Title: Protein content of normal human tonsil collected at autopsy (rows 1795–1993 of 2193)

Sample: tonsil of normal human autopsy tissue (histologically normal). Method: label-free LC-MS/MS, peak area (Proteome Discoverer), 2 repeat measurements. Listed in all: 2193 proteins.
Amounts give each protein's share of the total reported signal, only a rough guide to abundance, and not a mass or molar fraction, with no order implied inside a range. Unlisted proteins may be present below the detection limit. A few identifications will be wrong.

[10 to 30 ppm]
* CCAR1
* DCTN1
* HABP2
* LRP1
* NAA15
* PGM3
* PSMD4
* TNPO2

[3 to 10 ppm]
* ACAD8
* ACOX1
* ACOX3
* ACP1
* AFG3L2
* APOM
* ARHGAP17
* ATOX1
* BAG6
* BROX
* BTD
* CD48
* CD55
* CHD3
* CHD4
* CHD5
* CHID1
* CKAP5
* CNOT9
* COPS5
* COPS7B
* COQ8A
* CORO1B
* CPB2
* CREB1
* CSTF3
* CTNNB1
* CTNNBL1
* CTSS
* CUL5
* DCLK1
* DDX21
* DDX4
* DFFA
* DNAJB1
* DNAJB4
* DNM1L
* DOCK8
* DSP
* DUSP3
* DYNC1LI1
* ECHDC1
* ECHDC3
* EEA1
* EIF2B1
* EIF2S2
* EIF4G2
* ELMO2
* ELOVL1
* EPS15
* ESRP1
* ESRP2
* EVPL
* FAF2
* FARSB
* FEN1
* FETUB
* FHOD1
* FKBP11
* FKBP3
* GCLM
* GCSH
* GFM1
* GIMAP1
* GIMAP8
* GLG1
* GLTP
* GLYR1
* GMPR2
* GOLGA2
* GOLGA3
* GOLGB1
* GPLD1
* GRAP2
* GUK1
* GYS2
* HDDC3
* HECTD3
* HLA-DPA1
* HM13
* HMGA1
* HMGN4
* HPF1
* HRAS
* HSPA13
* HVCN1
* IDE
* IGKV1-33
* IGKV1-5
* IPO8
* IRF2BPL
* KLKB1
* LARS1
* LNPEP
* LPA
* LPXN
* LRBA
* LRRFIP1
* MARS1
* MCCC2
* MCM3
* MRI1
* MRPL23
* MTOR
* MX1
* MX2
* MYOF
* NCF2
* NFKB1
* NMT1
* NNMT
* NOL3
* NOP56
* NRAS
* NXN
* OLA1
* OLFML1
* OSBPL10
* OSBPL11
* OSBPL9
* PACSIN2
* PDP1
* PEX11B
* PFDN5
* PFDN6
* PHF5A
* PI4KA
* PLCH1
* PNN
* POFUT1
* PPBP
* PPCS
* PPM1F
* PPT1
* PSMC4
* PSMD10
* PSMD9
* PTCD3
* PTRH2
* RAB27B
* RANGAP1
* RBX1
* RCC1
* RECQL
* RMDN3
* RNMT
* RO60
* RPRD1A
* RPRD1B
* RPS24
* SACM1L
* SBDS
* SBSN
* SCLY
* SEC11C
* SEC13
* SELENOH
* SERBP1
* SERPINB6
* SERPINB8
* SF3A3
* SF3B6
* SMAD3
* SMAD5
* SMARCE1
* SPR
* SPRR2D
* STXBP2
* STXBP3
* SUGT1
* THBS3
* THOC6
* TNKS1BP1
* TNS2
* TNS3
* TOM1
* TOMM40
* TRA2B
* TRMT112
* TTC1
* TTLL12
* UBA6
* UFC1
* UFD1
* UMPS
* UPF1
* VPS13C
* WDR19
* XRN2
* YBX2
* ZC3HAV1